**IGKV1-17 (Immunoglobulin kappa variable 1-17), Homo sapiens**

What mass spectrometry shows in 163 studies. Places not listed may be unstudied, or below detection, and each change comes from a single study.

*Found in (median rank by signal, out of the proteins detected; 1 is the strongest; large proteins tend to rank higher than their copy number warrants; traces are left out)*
* urinary bladder  rank 200 of 4600 (1 study)
* surgical drain fluid  rank 130 of 1700 (1 study)
* tear fluid  rank 220 of 2100 (4 studies, 160 to 500)
* drain fluid  rank 200 of 1500 (1 study)
* follicular fluid  rank 170 of 980 (1 study)
* seroma fluid  rank 90 of 210 (1 study)
* synovial fluid  rank 130 of 400 (2 studies, 110 to 150)
* amniotic fluid  rank 300 of 1700 (2 studies, 190 to 400)
* ocular surface  rank 280 of 1600 (1 study)
* blood plasma  rank 140 of 340 (58 studies, middle half 120 to 160)
* blood serum  rank 140 of 310 (24 studies, middle half 130 to 150)
* aortic valve  rank 540 of 3800 (1 study)
* blood plasma (Homo sapiens with Severe acute respiratory syndrome coronavirus 2)  rank 150 of 290 (1 study)
* blood  rank 330 of 950 (1 study)
* saliva  rank 300 of 790 (5 studies, 160 to 640)
* thyroid gland  rank 700 of 4000 (1 study)
* stool  rank 230 of 370 (1 study)
* cerebrospinal fluid  rank 380 of 980 (12 studies, middle half 250 to 480)
* dermal interstitial fluid  rank 460 of 1300 (1 study)
* aqueous humor  rank 350 of 740 (6 studies, 230 to 650)
* bronchoalveolar lavage fluid  rank 510 of 1400 (2 studies, 500 to 510)
* gingival crevicular fluid (Homo sapiens with microbial community)  rank 680 of 2500 (1 study)
* ovary  rank 670 of 2300 (1 study)
* carotid atherosclerotic plaque  rank 980 of 4400 (1 study)
* carotid artery  rank 790 of 2200 (1 study)
* sonicate fluid  rank 730 of 1900 (2 studies, 430 to 1000)
* gingival crevicular fluid  rank 510 of 880 (1 study)
* uterine fluid  rank 960 of 2400 (1 study)
* colorectal tumor  rank 2500 of 10000 (1 study)
* feces (microbial community with Homo sapiens)  rank 1000 of 1600 (1 study)
* melanoma  rank 1900 of 4800 (1 study)
* myocardium  rank 2100 of 6000 (1 study)
* thoracic aorta  rank 2200 of 6800 (1 study)
* urine  rank 1300 of 2200 (3 studies, 670 to 1600)
* meninges  rank 1600 of 3100 (1 study)
* skull  rank 1900 of 4200 (2 studies, 900 to 3000)
* bile  rank 1400 of 2000 (2 studies, 1300 to 1400)
* head and neck squamous cell carcinoma tumor  rank 3200 of 9200 (1 study)
* skin  rank 2400 of 4100 (4 studies, 1800 to 3200)
* olfactory mucosa  rank 2300 of 3300 (1 study)
* medulloblastoma  rank 3700 of 8200 (1 study)
* medulloblastoma tumor  rank 3700 of 8300 (1 study)
* anterior lens capsule  rank 3300 of 5500 (1 study)
* left ventricle  rank 3700 of 5800 (2 studies, 2700 to 4700)
* pancreatic tumor  rank 4300 of 7600 (1 study)
* ovarian tumor  rank 5900 of 8900 (1 study)

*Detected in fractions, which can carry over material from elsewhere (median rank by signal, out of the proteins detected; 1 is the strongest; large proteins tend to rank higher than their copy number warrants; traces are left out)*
* blood plasma, extracellular vesicles  rank 130 of 770 (4 studies, 65 to 210)
* cerebrospinal fluid, extracellular vesicles  rank 170 of 1300 (1 study)
* ascites, soluble fraction  rank 97 of 380 (1 study)
* blood plasma, depleted of abundant proteins  rank 530 of 3500 (2 studies, 260 to 810)
* ascites, extracellular vesicles  rank 410 of 1500 (1 study)
* urine, extracellular vesicles  rank 670 of 2800 (2 studies, 660 to 670)

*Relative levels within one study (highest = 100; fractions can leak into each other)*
* fractions of blood plasma: whole 100, extracellular vesicles 84, depleted of abundant proteins 2

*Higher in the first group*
* 6 months after non-surgical periodontal treatment vs before treatment, in saliva of adults with stage III grade C periodontitis: 2× (n=10)
* CKD stage 5 vs healthy controls, in urine of adult people: 5.9× (n=6)

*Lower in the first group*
* severe vs mild COVID-19, in extracellular vesicles isolated from human blood plasma: 2.9× (n=8)
* COVID-19 patients vs healthy controls, in high-abundance-protein-depleted serum from adult humans: 1.8× (n=7)
* primary colorectal carcinoma vs normal adjacent mucosa, in colon tissue of patients with metastatic colorectal cancer: 9.5× (n=4)
* abrocitinib 4 weeks vs before treatment, lesional skin, in skin tape strips from adults with moderate-to-severe atopic dermatitis, abrocitinib arm: 1.9× (n=11)

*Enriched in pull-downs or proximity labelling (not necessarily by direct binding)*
* streptolysin O pull-down vs GFP alone, plasma diluted to 50%, in Strep-Tactin pull-downs from pooled human blood plasma: quantified only in SLO 50% (n=3, technical repeats)
* C5a peptidase pull-down vs GFP alone, plasma diluted to 50%, in Strep-Tactin pull-downs from pooled human blood plasma: quantified only in C5AP 50% (n=3, technical repeats)

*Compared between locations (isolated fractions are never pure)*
* EV-rich SEC fraction vs bulk protein SEC fraction, in Homo sapiens ascites: 9.2× lower (n=12)
* skull vs pelvis, in Homo sapiens: 1.5× higher (n=15)
* skull vs vertebra, in Homo sapiens: 1.7× higher (n=15)